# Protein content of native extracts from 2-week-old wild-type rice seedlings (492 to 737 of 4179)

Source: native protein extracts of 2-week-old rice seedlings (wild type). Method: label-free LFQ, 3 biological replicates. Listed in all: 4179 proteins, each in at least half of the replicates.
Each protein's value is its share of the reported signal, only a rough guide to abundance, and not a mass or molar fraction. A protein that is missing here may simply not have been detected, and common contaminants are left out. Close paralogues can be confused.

| Symbol | Description | Amount (%) | Seen in |
| --- | --- | --- | --- |
| Os04g0499300 | Eukaryotic translation initiation factor isoform 4G-1 | 0.035 | 3/3 |
| FTSH1 | ATP-dependent zinc metalloprotease FTSH 1, chloroplastic | 0.035 | 3/3 |
| YCHF1 | Obg-like ATPase 1 | 0.035 | 3/3 |
| Os09g0509200 | Pyruvate dehydrogenase E1 component subunit beta-2, mitochondrial | 0.035 | 3/3 |
| Os03g0227000 | Coatomer subunit gamma-1 | 0.034 | 3/3 |
| Os12g0630200 | Os12g0630200 protein | 0.034 | 3/3 |
| Os04g0551800 | OSJNBa0010H02.6 protein | 0.034 | 3/3 |
| Os04g0473400 | 60S ribosomal protein L6 | 0.034 | 3/3 |
| DCD1 | D-cysteine desulfhydrase 1, mitochondrial | 0.034 | 3/3 |
| Os03g0355600 | Os03g0355600 protein | 0.034 | 3/3 |
| Os12g0138900 | 2-isopropylmalate synthase B, putative, expressed | 0.034 | 3/3 |
| P0655A07.5-1 | Peptidyl-prolyl cis-trans isomerase | 0.034 | 3/3 |
| AOC | Allene oxide cyclase, chloroplastic | 0.034 | 3/3 |
| Os03g0790900/Os03g0790700 | Probable aldehyde oxidase 2 | 0.034 | 3/3 |
| Os06g0683200 | Os06g0683200 protein | 0.034 | 3/3 |
| Os01g0760600 | Aspartate aminotransferase, cytoplasmic | 0.034 | 3/3 |
| GBP | GTP-binding protein | 0.033 | 3/3 |
| Os06g0508700 | Probable methionine--tRNA ligase | 0.033 | 3/3 |
| CPX | Oxygen-dependent coproporphyrinogen-III oxidase, chloroplastic | 0.033 | 3/3 |
| DHAR2 | Probable glutathione S-transferase DHAR2, chloroplastic | 0.033 | 3/3 |
| PAP2 | Probable plastid-lipid-associated protein 2, chloroplastic | 0.033 | 3/3 |
| BADH2 | Betaine aldehyde dehydrogenase 2 | 0.033 | 3/3 |
| Os06g0531200 | Os06g0531200 protein | 0.033 | 3/3 |
| P0660F12.19 | Beta 1,3-glucanase | 0.033 | 3/3 |
| MSRA4 | Peptide methionine sulfoxide reductase A4, chloroplastic | 0.033 | 3/3 |
| ACBP2 | Acyl-CoA-binding domain-containing protein 2 | 0.033 | 3/3 |
| SAM2 | S-adenosylmethionine synthase 2 | 0.033 | 3/3 |
| HCF136 | Photosystem II stability/assembly factor HCF136, chloroplastic | 0.033 | 3/3 |
| LOC_Os11g37950 | Barwin, putative, expressed | 0.033 | 3/3 |
| LOC_Os03g63430 | Os03g0851300 protein | 0.033 | 3/3 |
| RPN7 | 26S proteasome non-ATPase regulatory subunit 6 | 0.032 | 3/3 |
| Os10g0493600 | Alpha-galactosidase | 0.032 | 3/3 |
| Os01g0337900 | Dihydrolipoyl dehydrogenase | 0.032 | 3/3 |
| Os07g0617800 | Os07g0617800 protein | 0.032 | 3/3 |
| Os06g0538900 | Os06g0538900 protein | 0.032 | 3/3 |
| Os05g0573700 | Ketol-acid reductoisomerase, chloroplastic | 0.032 | 3/3 |
| HEMC | Porphobilinogen deaminase, chloroplastic | 0.032 | 3/3 |
| PAF1 | Proteasome subunit alpha type-1 | 0.032 | 3/3 |
| ADH1 | Alcohol dehydrogenase 1 | 0.032 | 3/3 |
| Os02g0175600 | Os02g0175600 protein | 0.032 | 3/3 |
| Os03g0804800 | Os03g0804800 protein | 0.032 | 3/3 |
| OsRPT6 | 26S proteasome regulatory particle triple-A ATPase subunit6 | 0.032 | 3/3 |
| Os03g0856500 | Os03g0856500 protein | 0.032 | 3/3 |
| psbD | Photosystem II D2 protein | 0.032 | 3/3 |
| Os03g0337900 | Fumarate hydratase 1, mitochondrial, putative, expressed | 0.031 | 3/3 |
| psbH | Photosystem II reaction center protein H | 0.031 | 3/3 |
| HEMB | Delta-aminolevulinic acid dehydratase, chloroplastic | 0.031 | 3/3 |
| Os04g0670200 | Oryzain beta chain | 0.031 | 3/3 |
| Os03g0219900 | 50S ribosomal protein L15, chloroplast, putative, expressed | 0.031 | 3/3 |
| P0690B02.26-1 | Os01g0721900 protein | 0.031 | 3/3 |
| OJ1612_A04.113 | 60S ribosomal protein L38, putative, expressed | 0.031 | 3/3 |
| Os09g0529100 | Probable 6-phosphogluconolactonase 4, chloroplastic | 0.031 | 3/3 |
| Os05g0477900 | Non-specific lipid-transfer protein | 0.031 | 3/3 |
| OJ1125_C01.13-1 | Os08g0553800 protein | 0.031 | 3/3 |
| Os04g0398300 | Os04g0398300 protein | 0.031 | 3/3 |
| RHD3 | Protein ROOT HAIR DEFECTIVE 3 | 0.031 | 3/3 |
| Os02g0588500 | Os02g0588500 protein | 0.031 | 3/3 |
| Os02g0257300 | Os02g0257300 protein | 0.03 | 3/3 |
| SPP2 | Sucrose-phosphatase 2 | 0.03 | 3/3 |
| OSL2 | Gamma-aminobutyrate transaminase 1, mitochondrial | 0.03 | 3/3 |
| P0684C02.23-1 | Os01g0794800 protein | 0.03 | 3/3 |
| Os01g0938900 | NAC transcription factor | 0.03 | 3/3 |
| Os09g0379900 | Os09g0379900 protein | 0.03 | 3/3 |
| CC-1 | Cytochrome c | 0.03 | 3/3 |
| Os01g0528800 | Os01g0528800 protein | 0.03 | 3/3 |
| UXS-3 | Os03g0278000 protein | 0.03 | 3/3 |
| Os02g0244700 | Os02g0244700 protein | 0.03 | 3/3 |
| Os05g0582800 | Carboxypeptidase | 0.03 | 3/3 |
| P0474G09.134 | Os07g0124900 protein | 0.03 | 3/3 |
| Os08g0545200 | Os08g0545200 protein | 0.03 | 3/3 |
| Os06g0562600 | Os06g0562600 protein | 0.03 | 3/3 |
| Os04g0404800 | Acetyl-coenzyme A synthetase | 0.03 | 3/3 |
| Os05g0350600 | Os05g0350600 protein | 0.029 | 3/3 |
| Os02g0121100 | Cold shock domain protein 1 | 0.029 | 3/3 |
| Os09g0564200 | Os09g0564200 protein | 0.029 | 3/3 |
| OJ1134F05.4 | Phosphoserine aminotransferase | 0.029 | 3/3 |
| Os02g0634900 | Proteasome subunit alpha type | 0.029 | 3/3 |
| ISPH | 4-hydroxy-3-methylbut-2-enyl diphosphate reductase, chloroplastic | 0.029 | 3/3 |
| Os02g0280500 | Os02g0280500 protein | 0.029 | 3/3 |
| VDAC1 | Mitochondrial outer membrane protein porin 1 | 0.029 | 3/3 |
| Os04g0338000 | Probable aldo-keto reductase 2 | 0.029 | 3/3 |
| Os02g0793700 | Os02g0793700 protein | 0.029 | 3/3 |
| ALDH5F1 | Succinate-semialdehyde dehydrogenase, mitochondrial | 0.029 | 3/3 |
| Os07g0539900 | Os07g0539900 protein | 0.029 | 3/3 |
| OSJNBa0069E14.7 | Glycosyl hydrolase family 3 N terminal domain containing protein, expressed | 0.029 | 3/3 |
| LOC_Os03g11410 | Mitochondrial processing peptidase beta subunit, mitochondrial, putative, expressed | 0.029 | 3/3 |
| Os09g0279400 | Os09g0279400 protein | 0.028 | 3/3 |
| OJ1754_E06.25 | Heat shock cognate 70 kDa protein 2, putative, expressed | 0.028 | 3/3 |
| P0479C08.106 | Os08g0428800 protein | 0.028 | 3/3 |
| RIC2 | Ras-related protein RIC2 | 0.028 | 3/3 |
| prx22 | Peroxidase | 0.028 | 3/3 |
| Os06g0668200 | Phosphoglycerate kinase | 0.028 | 3/3 |
| Os08g0559600 | Os08g0559600 protein | 0.028 | 3/3 |
| KOB1 | Probable voltage-gated potassium channel subunit beta | 0.028 | 3/3 |
| FTSH2 | ATP-dependent zinc metalloprotease FTSH 2, chloroplastic | 0.028 | 3/3 |
| Os03g0295800 | Gamma interferon inducible lysosomal thiol reductase family protein, expressed | 0.028 | 3/3 |
| LOC_Os03g24020 | 50S ribosomal protein L6, putative, expressed | 0.028 | 3/3 |
| CM-LOX2 | Probable lipoxygenase 8, chloroplastic | 0.028 | 3/3 |
| Os10g0457600 | 3-ketoacyl-CoA thiolase 2, peroxisomal, putative, expressed | 0.028 | 3/3 |
| Os02g0622400 | Glycolipid transfer protein-like | 0.028 | 3/3 |
| Os12g0210300 | Glutathione S-transferase, putative, expressed | 0.028 | 3/3 |
| RPL5 | Large ribosomal subunit protein uL5c | 0.028 | 3/3 |
| LOC_Os03g21370 | Expressed protein | 0.028 | 3/3 |
| Os05g0163000 | Os05g0163000 protein | 0.027 | 3/3 |
| Os08g0550100 | Os08g0550100 protein | 0.027 | 3/3 |
| Os07g0129300 | Os07g0129300 protein | 0.027 | 3/3 |
| Os05g0157200 | Os05g0157200 protein | 0.027 | 3/3 |
| OsRPN12 | 26S proteasome regulatory particle non-ATPase subunit12 | 0.027 | 3/3 |
| Os04g0445200 | Os04g0445200 protein | 0.027 | 3/3 |
| P0017B12.8-1 | Inorganic diphosphatase, H+-translocating, vacuolar membrane | 0.027 | 3/3 |
| OSJNBb0016H12.19 | CBS domain containing protein, expressed | 0.027 | 3/3 |
| Os08g0117300 | Small ribosomal subunit protein uS15y | 0.027 | 3/3 |
| Os02g0167700 | Os02g0167700 protein | 0.027 | 3/3 |
| rpl2-A | Large ribosomal subunit protein uL2cz/uL2cy | 0.027 | 3/3 |
| Os08g0109200 | Os08g0109200 protein | 0.027 | 3/3 |
| OJ1457_D07.102 | Os07g0495200 protein | 0.027 | 3/3 |
| Os11g0174000 | Coatomer subunit beta-1 | 0.027 | 3/3 |
| ISPG | 4-hydroxy-3-methylbut-2-en-1-yl diphosphate synthase (ferredoxin), chloroplastic | 0.027 | 3/3 |
| rps4 | Small ribosomal subunit protein uS4c | 0.027 | 3/3 |
| PDIL2-1 | Protein disulfide isomerase-like 2-1 | 0.027 | 3/3 |
| Os02g0332200 | T-complex protein 1 subunit delta | 0.027 | 3/3 |
| LOC_Os11g08300 | Aldehyde dehydrogenase | 0.027 | 3/3 |
| Os03g0337600 | Uroporphyrinogen decarboxylase 2, chloroplastic | 0.027 | 3/3 |
| Os01g0840100 | 70 kDa heat shock protein | 0.027 | 3/3 |
| Os03g0700700 | Probable linoleate 9S-lipoxygenase 4 | 0.027 | 3/3 |
| OJ1714_H10.115 | Os07g0159800 protein | 0.027 | 3/3 |
| LOC_Os10g38489 | Glutathione S-transferase GSTU6, putative, expressed | 0.027 | 3/3 |
| Os01g0348600 | Os01g0348600 protein | 0.027 | 3/3 |
| Os01g0615050 | Os01g0615050 protein | 0.026 | 3/3 |
| RCABP89 | Chlorophyll a-b binding protein, chloroplastic | 0.026 | 3/3 |
| OJ1656_E11.137 | Os07g0175600 protein | 0.026 | 3/3 |
| Os03g0337800 | Ribosomal protein L19 | 0.026 | 3/3 |
| Os03g0610650 | Serpin-ZXA | 0.026 | 3/3 |
| Os03g0274000 | Os03g0274000 protein | 0.026 | 3/3 |
| FAHD2 | Oxaloacetate tautomerase FAHD2, mitochondrial | 0.026 | 3/3 |
| LOC_Os10g38360 | Glutathione S-transferase, N-terminal domain containing protein, expressed | 0.026 | 3/3 |
| rps19-A | Small ribosomal subunit protein uS19c | 0.026 | 3/3 |
| LOC_Os03g11570 | Os03g0214600 protein | 0.026 | 3/3 |
| OJ1077_E05.15-1 | Os02g0175800 protein | 0.026 | 3/3 |
| LOC_Os03g14990 | Chorismate synthase | 0.026 | 3/3 |
| AGPL1 | Glucose-1-phosphate adenylyltransferase large subunit 1, chloroplastic/amyloplastic | 0.026 | 3/3 |
| Os03g0832600 | Galactokinase, putative, expressed | 0.026 | 3/3 |
| Os07g0435300 | Os07g0435300 protein | 0.026 | 3/3 |
| P0046H10.37-1 | Os06g0254300 protein | 0.026 | 3/3 |
| Os09g0249900 | Ferredoxin-thioredoxin reductase catalytic chain, chloroplastic | 0.026 | 3/3 |
| OSJNBa0032G11.5 | Os03g0843300 protein | 0.026 | 3/3 |
| Os08g0503200 | Os08g0503200 protein | 0.026 | 3/3 |
| OsPBB1 | Proteasome subunit beta type | 0.026 | 3/3 |
| Os06g0308000 | Os06g0308000 protein | 0.026 | 3/3 |
| rps7-A | Small ribosomal subunit protein uS7cz/uS7cy | 0.026 | 3/3 |
| ACC1 | Acetyl-CoA carboxylase 1 | 0.026 | 3/3 |
| Os05g0108800 | Cytochrome b5 | 0.025 | 3/3 |
| Os05g0208000 | Os05g0208000 protein | 0.025 | 3/3 |
| Os04g0270100 | Os04g0270100 protein | 0.025 | 3/3 |
| Os03g0586800 | Lysine--tRNA ligase | 0.025 | 3/3 |
| Os04g0679400 | Os04g0679400 protein | 0.025 | 3/3 |
| PRXIIE-1 | Peroxiredoxin-2E-1, chloroplastic | 0.025 | 3/3 |
| SGT1 | Protein SGT1 homolog | 0.025 | 3/3 |
| AIP2/AIP1 | DEAD-box ATP-dependent RNA helicase 15 | 0.025 | 3/3 |
| FLO7 | 2-oxoadipate dioxygenase/decarboxylase, chloroplastic/amyloplastic | 0.025 | 3/3 |
| TUBA1 | Tubulin alpha-1 chain | 0.025 | 3/3 |
| LOC_Os03g16950 | 33 kDa secretory protein, putative, expressed | 0.025 | 3/3 |
| PIP2-2 | Probable aquaporin PIP2-2 | 0.025 | 3/3 |
| Os02g0612900 | Os02g0612900 protein | 0.025 | 3/3 |
| Os07g0168600 | Os07g0168600 protein | 0.025 | 3/3 |
| TIP2-2 | Probable aquaporin TIP2-2 | 0.025 | 3/3 |
| PBF1 | Proteasome subunit beta type-1 | 0.025 | 3/3 |
| OSJNBb0081B07.22 | Expressed protein | 0.025 | 3/3 |
| DXR | 1-deoxy-D-xylulose 5-phosphate reductoisomerase, chloroplastic | 0.025 | 3/3 |
| Os03g0858100 | Os03g0858100 protein | 0.024 | 3/3 |
| Os06g0157000 | Os06g0157000 protein | 0.024 | 3/3 |
| Os04g0322100 | OSJNBb0062H02.10 protein | 0.024 | 3/3 |
| Os03g0381300 | Expressed protein | 0.024 | 3/3 |
| Os03g0619400 | Os03g0619400 protein | 0.024 | 3/3 |
| Os03g0279400 | Arginine biosynthesis bifunctional protein ArgJ, chloroplastic | 0.024 | 3/3 |
| Os04g0679100 | Clathrin light chain 1 | 0.024 | 3/3 |
| PURA2 | Adenylosuccinate synthetase 2, chloroplastic | 0.024 | 3/3 |
| PIP2-6 | Probable aquaporin PIP2-6 | 0.024 | 3/3 |
| OsIDHa | Isocitrate dehydrogenase | 0.024 | 3/3 |
| dip3 | DIP3 | 0.024 | 3/3 |
| Os03g0840200 | Os03g0840200 protein | 0.024 | 3/3 |
| Os06g0289900 | Glycosyltransferase | 0.024 | 3/3 |
| Os01g0896500 | Os01g0896500 protein | 0.024 | 3/3 |
| Os10g0511400 | Os10g0511400 protein | 0.024 | 3/3 |
| Os03g0248600 | Enolase 2, putative, expressed | 0.024 | 3/3 |
| Os02g0234500 | Os02g0234500 protein | 0.024 | 3/3 |
| Os07g0575100 | Os07g0575100 protein | 0.024 | 3/3 |
| Os04g0626400 | Os04g0626400 protein | 0.024 | 3/3 |
| CYP74A2 | Allene oxide synthase 2 | 0.024 | 3/3 |
| Os05g0382600 | Os05g0382600 protein | 0.024 | 3/3 |
| LOC_Os11g37960 | Barwin, putative, expressed | 0.023 | 3/3 |
| SG12 | Large ribosomal subunit protein uL16y | 0.023 | 3/3 |
| Os09g0502000 | Os09g0502000 protein | 0.023 | 3/3 |
| LOC_Os03g10190 | Os03g0198400 protein | 0.023 | 3/3 |
| Os01g0600000 | Os01g0600000 protein | 0.023 | 3/3 |
| TPR1 | Protein TPR1 | 0.023 | 3/3 |
| Os08g0435900 | Chlorophyll a-b binding protein, chloroplastic | 0.023 | 3/3 |
| LOC_Os10g35960 | Malic enzyme | 0.023 | 3/3 |
| Os01g0805300 | Os01g0805300 protein | 0.023 | 3/3 |
| Os01g0177200 | Os01g0177200 protein | 0.023 | 3/3 |
| Os02g0664000 | Glutathione peroxidase | 0.023 | 3/3 |
| Os02g0220600 | Elongation factor 1-gamma 1 | 0.023 | 3/3 |
| Os10g0465800 | Os10g0465800 protein | 0.023 | 3/3 |
| Os09g0484200 | Os09g0484200 protein | 0.023 | 2/3 |
| Os08g0487800 | Os08g0487800 protein | 0.023 | 3/3 |
| ACBP1 | Acyl-CoA-binding domain-containing protein 1 | 0.023 | 3/3 |
| Os12g0236500 | Aspartyl aminopeptidase, putative, expressed | 0.023 | 3/3 |
| Os03g0655700 | 3-isopropylmalate dehydrogenase | 0.023 | 3/3 |
| RPL18 | Large ribosomal subunit protein uL18c | 0.023 | 3/3 |
| Os09g0438700 | Chaperonin | 0.023 | 3/3 |
| 4CL3 | 4-coumarate--CoA ligase 3 | 0.023 | 3/3 |
| CATB | Catalase isozyme B | 0.023 | 3/3 |
| RPN2 | Dolichyl-diphosphooligosaccharide--protein glycosyltransferase subunit 2 | 0.023 | 3/3 |
| Os05g0295800 | Lactoylglutathione lyase | 0.022 | 3/3 |
| Os05g0311000 | Coatomer subunit delta-2 | 0.022 | 3/3 |
| Os10g0416100 | Os10g0416100 protein | 0.022 | 3/3 |
| OSJNBa0094F01.24 | Os03g0796501 protein | 0.022 | 3/3 |
| Os07g0663800 | Os07g0663800 protein | 0.022 | 3/3 |
| MTK1 | Methylthioribose kinase 1 | 0.022 | 3/3 |
| Os10g0505700 | Nonspecific lipid-transfer protein 2, putative, expressed | 0.022 | 3/3 |
| VDAC5 | Mitochondrial outer membrane protein porin 5 | 0.022 | 3/3 |
| CAD1 | Probable cinnamyl alcohol dehydrogenase 1 | 0.022 | 3/3 |
| P0451H06.101 | Polyadenylate-binding protein | 0.022 | 3/3 |
| PIP2-1 | Probable aquaporin PIP2-1 | 0.022 | 3/3 |
| P0618H09.1 | Os07g0674200 protein | 0.022 | 3/3 |
| Os09g0503400 | Os09g0503400 protein | 0.022 | 3/3 |
| Os01g0916400 | Os01g0916400 protein | 0.022 | 3/3 |
| DAPB1 | Probable 4-hydroxy-tetrahydrodipicolinate reductase 1, chloroplastic | 0.022 | 3/3 |
| Os06g0232200 | Os06g0232200 protein | 0.022 | 3/3 |
| Os09g0279500 | Os09g0279500 protein | 0.022 | 3/3 |
| ASR5 | Abscisic stress-ripening protein 5 | 0.022 | 3/3 |
| Os01g0174300 | NADH-cytochrome b5 reductase | 0.022 | 3/3 |
| Os03g0722600 | Adenylyl cyclase-associated protein | 0.022 | 3/3 |
| Os04g0629500 | Thioredoxin-like protein CXXS1 | 0.022 | 3/3 |
| Os06g0167600/Os06g0177100/PAC1A | Proteasome subunit alpha type-4-2 | 0.022 | 3/3 |
| Os08g0374000 | Os08g0374000 protein | 0.022 | 3/3 |
| rps8 | Small ribosomal subunit protein uS8c | 0.022 | 3/3 |
| TBP1 | 26S proteasome regulatory subunit 6A homolog | 0.022 | 3/3 |
| Os05g0557000/Os01g0679700 | Large ribosomal subunit protein eL43y | 0.021 | 3/3 |
| MDAR5 | Monodehydroascorbate reductase 5, chlorplastic | 0.021 | 3/3 |
| Os03g0249400 | 40S ribosomal protein S20, putative, expressed | 0.021 | 3/3 |
| OJ1167_G06.122 | Peroxidase | 0.021 | 3/3 |
| Os05g0508500 | Os05g0508500 protein | 0.021 | 3/3 |
| Os03g0835900 | Ferredoxin-3, chloroplast, putative, expressed | 0.021 | 3/3 |
| Os01g0871300 | Os01g0871300 protein | 0.021 | 3/3 |
| Os06g0548000 | Aspartate aminotransferase | 0.021 | 3/3 |